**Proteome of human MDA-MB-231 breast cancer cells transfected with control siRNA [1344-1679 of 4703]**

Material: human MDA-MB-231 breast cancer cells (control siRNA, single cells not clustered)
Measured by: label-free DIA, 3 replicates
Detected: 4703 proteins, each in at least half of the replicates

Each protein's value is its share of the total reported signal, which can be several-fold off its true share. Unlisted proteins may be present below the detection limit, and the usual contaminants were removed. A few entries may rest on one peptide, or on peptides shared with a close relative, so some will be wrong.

ATAD3B [Q5T9A4] — 100 ppm
JUNB [P17275] — 100 ppm
HUWE1 [Q7Z6Z7] — 100 ppm
THEM6 [Q8WUY1] — 100 ppm
BAG6 [P46379] — 100 ppm
DBN1 [Q16643] — 100 ppm
OR1M1 [Q8NGA1] — 100 ppm
DNAJC3 [Q13217] — 100 ppm
MRPS22 [P82650] — 100 ppm
TMED2 [Q15363] — 100 ppm
PRKAR2A [P13861] — 100 ppm
BZW1 [Q7L1Q6] — 100 ppm
SNRPC [P09234] — 100 ppm
EBNA1BP2 [Q99848] — 100 ppm
DENR [O43583] — 100 ppm
TAP2 [Q03519] — 100 ppm
ALDH7A1 [P49419] — 100 ppm
IFIT2 [P09913] — 100 ppm
EMC7 [Q9NPA0] — 100 ppm
TIAL1 [Q01085] — 100 ppm
PSMB7 [Q99436] — 100 ppm
H2AC4 [P04908] — 100 ppm
SEC63 [Q9UGP8] — 100 ppm
PDE12 [Q6L8Q7] — 100 ppm
CBR1 [P16152] — 100 ppm
MRPL15 [Q9P015] — 100 ppm
SRRM1 [Q8IYB3] — 100 ppm
SMC3 [Q9UQE7] — 100 ppm
BCL2L1 [Q07817] — 100 ppm
MRPL38 [Q96DV4] — 100 ppm
PTBP2 [Q9UKA9] — 100 ppm
SART3 [Q15020] — 100 ppm
DCTN2 [Q13561] — 100 ppm
UPF1 [Q92900] — 100 ppm
GALNT2 [Q10471] — 100 ppm
COPE [O14579] — 100 ppm
CAPZA2 [P47755] — 100 ppm
FKBP9 [O95302] — 100 ppm
TMEM11 [P17152] — 99 ppm
SMU1 [Q2TAY7] — 99 ppm
CTR9 [Q6PD62] — 99 ppm
AIMP1 [Q12904] — 99 ppm
STRAP [Q9Y3F4] — 98 ppm
OXA1L [Q15070] — 98 ppm
NARS1 [O43776] — 98 ppm
YBX3 [P16989] — 98 ppm
NUP107 [P57740] — 98 ppm
EIF5B [O60841] — 98 ppm
ATP12A [P54707] — 98 ppm
LAP3 [P28838] — 98 ppm
CTNNBL1 [Q8WYA6] — 98 ppm
SLC30A7 [Q8NEW0] — 98 ppm
PGLS [O95336] — 98 ppm
NUP43 [Q8NFH3] — 98 ppm
SEC23A [Q15436] — 98 ppm
RANBP2 [P49792] — 98 ppm
NES [P48681] — 98 ppm
FYCO1 [Q9BQS8] — 98 ppm
SUN1 [O94901] — 97 ppm
UBA2 [Q9UBT2] — 97 ppm
PRKAR1A [P10644] — 97 ppm
PSME2 [Q9UL46] — 97 ppm
DNAJB1 [P25685] — 97 ppm
NDUFS4 [O43181] — 97 ppm
HMGB3 [O15347] — 97 ppm
TNFRSF10B [O14763] — 97 ppm
NCALD [P61601] — 97 ppm
DARS2 [Q6PI48] — 97 ppm
SPC24 [Q8NBT2] — 97 ppm
NUF2 [Q9BZD4] — 97 ppm
FUT8 [Q9BYC5] — 97 ppm
FMNL1 [O95466] — 97 ppm
DCAF1 [Q9Y4B6] — 97 ppm
BAG3 [O95817] — 97 ppm
ATP4A [P20648] — 97 ppm
NDUFB6 [O95139] — 96 ppm
CNN2 [Q99439] — 96 ppm
ECI2 [O75521] — 96 ppm
DHRS7B [Q6IAN0] — 96 ppm
NDUFB3 [O43676] — 96 ppm
ENOPH1 [Q9UHY7] — 96 ppm
MRPL13 [Q9BYD1] — 96 ppm
KAT7 [O95251] — 96 ppm
TAP1 [Q03518] — 96 ppm
GPAT3 [Q53EU6] — 96 ppm
LAMB3 [Q13751] — 96 ppm
THOC2 [Q8NI27] — 96 ppm
NDRG1 [Q92597] — 96 ppm
MRPL19 [P49406] — 96 ppm
RNF213 [Q63HN8] — 96 ppm
TRAPPC4 [Q9Y296] — 96 ppm
DIP2B [Q9P265] — 96 ppm
GTF2I [P78347] — 95 ppm
RECQL [P46063] — 95 ppm
BOP1 [Q14137] — 95 ppm
CTSL [P07711] — 95 ppm
RRS1 [Q15050] — 95 ppm
RAP2B [P61225] — 95 ppm
TMEM59 [Q9BXS4] — 95 ppm
NDUFA4 [O00483] — 95 ppm
PDCD11 [Q14690] — 95 ppm
LNPK [Q9C0E8] — 95 ppm
BAX [Q07812] — 95 ppm
TAF15 [Q92804] — 95 ppm
BCLAF1 [Q9NYF8] — 94 ppm
EIF2A [Q9BY44] — 94 ppm
ACP1 [P24666] — 94 ppm
CDV3 [Q9UKY7] — 94 ppm
LAMA5 [O15230] — 94 ppm
PPM1G [O15355] — 94 ppm
PPA2 [Q9H2U2] — 94 ppm
FXR2 [P51116] — 94 ppm
THOC3 [Q96J01] — 94 ppm
LSM2 [Q9Y333] — 94 ppm
MRPL16 [Q9NX20] — 94 ppm
IQGAP2 [Q13576] — 94 ppm, detected in 2 of 3
SMAD3 [P84022] — 93 ppm
SEC24C [P53992] — 93 ppm
NIFK [Q9BYG3] — 93 ppm
CEBPZ [Q03701] — 93 ppm
MRPS23 [Q9Y3D9] — 93 ppm
EEA1 [Q15075] — 93 ppm
HSP90AA2P [Q14568] — 93 ppm
MRPS27 [Q92552] — 93 ppm
WDR36 [Q8NI36] — 93 ppm
USP39 [Q53GS9] — 92 ppm
BTF3 [P20290] — 92 ppm
CENPF [P49454] — 92 ppm
CLGN [O14967] — 92 ppm
ANTXR2 [P58335] — 92 ppm
RAB1A [P62820] — 92 ppm
FBLL1 [A6NHQ2] — 92 ppm
NDRG3 [Q9UGV2] — 92 ppm
BAZ1A [Q9NRL2] — 92 ppm
ATP6AP1 [Q15904] — 92 ppm
ILVBL [A1L0T0] — 92 ppm
ACOX1 [Q15067] — 92 ppm
MTREX [P42285] — 92 ppm
TOMM40L [Q969M1] — 92 ppm
SCAF4 [O95104] — 92 ppm
NDUFAF3 [Q9BU61] — 92 ppm
NFU1 [Q9UMS0] — 92 ppm
UBE2M [P61081] — 92 ppm
ABCD3 [P28288] — 91 ppm
NHERF2 [Q15599] — 91 ppm
SLC30A1 [Q9Y6M5] — 91 ppm
CMPK1 [P30085] — 91 ppm
MRPS2 [Q9Y399] — 91 ppm
SLC27A4 [Q6P1M0] — 91 ppm
NCAPD3 [P42695] — 91 ppm
DHCR7 [Q9UBM7] — 91 ppm
NDUFA2 [O43678] — 91 ppm
PSMD7 [P51665] — 91 ppm
TARDBP [Q13148] — 91 ppm
MTMR6 [Q9Y217] — 91 ppm, detected in 2 of 3
SCARB1 [Q8WTV0] — 91 ppm
ACAA1 [P09110] — 90 ppm
NDUFS1 [P28331] — 90 ppm
TNPO2 [O14787] — 90 ppm
JUN [P05412] — 90 ppm
TACC1 [O75410] — 90 ppm
CSNK1A1 [P48729] — 90 ppm
TIMM23 [O14925] — 90 ppm
VPS29 [Q9UBQ0] — 90 ppm
UBE2L3 [P68036] — 90 ppm
CENPB [P07199] — 90 ppm
RRP12 [Q5JTH9] — 89 ppm
TUBB2A [Q13885] — 89 ppm
PDLIM5 [Q96HC4] — 89 ppm
CPSF3 [Q9UKF6] — 89 ppm
GATAD2A [Q86YP4] — 89 ppm
CARM1 [Q86X55] — 89 ppm
RFC4 [P35249] — 89 ppm
TIMP3 [P35625] — 89 ppm
LIMA1 [Q9UHB6] — 89 ppm
CDK11B [P21127] — 89 ppm
NDUFS8 [O00217] — 89 ppm
RBM42 [Q9BTD8] — 89 ppm
ANXA7 [P20073] — 89 ppm
MRPL43 [Q8N983] — 89 ppm
MYO6 [Q9UM54] — 89 ppm
EMD [P50402] — 89 ppm
PREB [Q9HCU5] — 89 ppm
NUP50 [Q9UKX7] — 89 ppm
SERPINB1 [P30740] — 88 ppm
ALDH1B1 [P30837] — 88 ppm
OASL [Q15646] — 88 ppm
ACOT13 [Q9NPJ3] — 88 ppm
WDR77 [Q9BQA1] — 88 ppm
HPRT1 [P00492] — 88 ppm
NDUFA6 [P56556] — 88 ppm
VRK1 [Q99986] — 88 ppm
TMED4 [Q7Z7H5] — 88 ppm
SARS2 [Q9NP81] — 88 ppm
PSMD5 [Q16401] — 88 ppm
EEF1A1P5 [Q5VTE0] — 88 ppm
EPB41L2 [O43491] — 88 ppm
NUP54 [Q7Z3B4] — 88 ppm
NAP1L4 [Q99733] — 88 ppm
RMDN1 [Q96DB5] — 87 ppm
UFL1 [O94874] — 87 ppm
F11R [Q9Y624] — 87 ppm
UTP6 [Q9NYH9] — 87 ppm
POLR2B [P30876] — 87 ppm
CTNNA1 [P35221] — 87 ppm
RBM28 [Q9NW13] — 87 ppm
PDHX [O00330] — 87 ppm
FUBP3 [Q96I24] — 87 ppm
GMPS [P49915] — 87 ppm
BYSL [Q13895] — 86 ppm
CSNK1D [P48730] — 86 ppm
USP7 [Q93009] — 86 ppm
DST [Q03001] — 86 ppm
SEC31A [O94979] — 86 ppm
BASP1 [P80723] — 86 ppm
NUP153 [P49790] — 86 ppm
SNW1 [Q13573] — 86 ppm
GRWD1 [Q9BQ67] — 86 ppm
PRP4K [Q13523] — 86 ppm
RRP9 [O43818] — 86 ppm
PTPRJ [Q12913] — 86 ppm
LARP4B [Q92615] — 86 ppm
COA7 [Q96BR5] — 86 ppm
TBL3 [Q12788] — 86 ppm
DNAJC9 [Q8WXX5] — 86 ppm
STAU1 [O95793] — 86 ppm
CYRIB [Q9NUQ9] — 86 ppm
NUP133 [Q8WUM0] — 85 ppm
ARFGAP1 [Q8N6T3] — 85 ppm
MRPL23 [Q16540] — 85 ppm
ATP13A1 [Q9HD20] — 85 ppm
RAD50 [Q92878] — 85 ppm
ITM2C [Q9NQX7] — 85 ppm
GFPT1 [Q06210] — 85 ppm
TP53 [P04637] — 85 ppm
GSR [P00390] — 85 ppm
H1-10 [Q92522] — 85 ppm
ELOVL1 [Q9BW60] — 85 ppm
RCOR1 [Q9UKL0] — 85 ppm
WDR43 [Q15061] — 85 ppm
SAFB2 [Q14151] — 85 ppm
RFC5 [P40937] — 84 ppm
P3H1 [Q32P28] — 84 ppm
SLC37A2 [Q8TED4] — 84 ppm
GOLT1B [Q9Y3E0] — 84 ppm
NDUFS7 [O75251] — 84 ppm
SF3A2 [Q15428] — 84 ppm
XPOT [O43592] — 84 ppm
MAP1B [P46821] — 84 ppm
AUP1 [Q9Y679] — 84 ppm
PTRH2 [Q9Y3E5] — 84 ppm
PMPCB [O75439] — 83 ppm
UBAP2L [Q14157] — 83 ppm
RAB22A [Q9UL26] — 83 ppm
ADAM8 [P78325] — 83 ppm
ATP6V1B2 [P21281] — 83 ppm
APLP2 [Q06481] — 83 ppm
NUP35 [Q8NFH5] — 83 ppm
GGH [Q92820] — 83 ppm
ACAD9 [Q9H845] — 83 ppm
MRPS26 [Q9BYN8] — 83 ppm
OSBPL3 [Q9H4L5] — 83 ppm
UBE2A [P49459] — 83 ppm
NRM [Q8IXM6] — 82 ppm
FABP5 [Q01469] — 82 ppm
PPAT [Q06203] — 82 ppm
AP1G1 [O43747] — 82 ppm
COPS8 [Q99627] — 82 ppm
DRG1 [Q9Y295] — 82 ppm
ABCC1 [P33527] — 82 ppm
SLC7A5 [Q01650] — 82 ppm
RPL39 [P62891] — 82 ppm
TMEM263 [Q8WUH6] — 82 ppm
SDAD1 [Q9NVU7] — 82 ppm
SVIL [O95425] — 81 ppm
FKBP3 [Q00688] — 81 ppm
LTA4H [P09960] — 81 ppm
AAAS [Q9NRG9] — 81 ppm
ARHGEF2 [Q92974] — 81 ppm
HGS [O14964] — 81 ppm
UHRF1 [Q96T88] — 81 ppm
CSNK2A2 [P19784] — 81 ppm
PBDC1 [Q9BVG4] — 81 ppm
CLPP [Q16740] — 81 ppm
EDC4 [Q6P2E9] — 81 ppm
ARID1A [O14497] — 81 ppm
MRPL46 [Q9H2W6] — 80 ppm
VPS4B [O75351] — 80 ppm
DIABLO [Q9NR28] — 80 ppm
MEAK7 [Q6P9B6] — 80 ppm
PIGK [Q92643] — 80 ppm
APOO [Q9BUR5] — 80 ppm
MAT2A [P31153] — 80 ppm
CSTF3 [Q12996] — 80 ppm
IDH3B [O43837] — 80 ppm
ZDHHC5 [Q9C0B5] — 80 ppm
MAP2K1 [Q02750] — 80 ppm
FASTKD2 [Q9NYY8] — 80 ppm
SRC [P12931] — 80 ppm
CLPX [O76031] — 80 ppm
ATAD1 [Q8NBU5] — 80 ppm
LUC7L3 [O95232] — 80 ppm
RAB32 [Q13637] — 80 ppm
UTP4 [Q969X6] — 79 ppm
MFF [Q9GZY8] — 79 ppm
HMOX2 [P30519] — 79 ppm
STX5 [Q13190] — 79 ppm
NUCB1 [Q02818] — 79 ppm
MRPL58 [Q14197] — 79 ppm
ANXA4 [P09525] — 79 ppm
COX20 [Q5RI15] — 79 ppm
TMX3 [Q96JJ7] — 79 ppm
ECPAS [Q5VYK3] — 79 ppm
ATP5F1E [P56381] — 79 ppm
BMS1 [Q14692] — 78 ppm
SUCLA2 [Q9P2R7] — 78 ppm
NOC4L [Q9BVI4] — 78 ppm
ABHD16A [O95870] — 78 ppm
IL18R1 [Q13478] — 78 ppm
DDX50 [Q9BQ39] — 78 ppm
MRGBP [Q9NV56] — 78 ppm
DNM1L [O00429] — 78 ppm
NUP98 [P52948] — 78 ppm
PSMA8 [Q8TAA3] — 78 ppm, detected in 2 of 3
KGD4 [P82909] — 78 ppm
YIPF4 [Q9BSR8] — 78 ppm
COPS4 [Q9BT78] — 78 ppm
PLCB3 [Q01970] — 78 ppm
SMC2 [O95347] — 78 ppm
BLVRA [P53004] — 78 ppm
MRE11 [P49959] — 78 ppm
TJP2 [Q9UDY2] — 78 ppm
ABHD12 [Q8N2K0] — 78 ppm
PURA [Q00577] — 77 ppm
CTNNB1 [P35222] — 77 ppm
TXNIP [Q9H3M7] — 77 ppm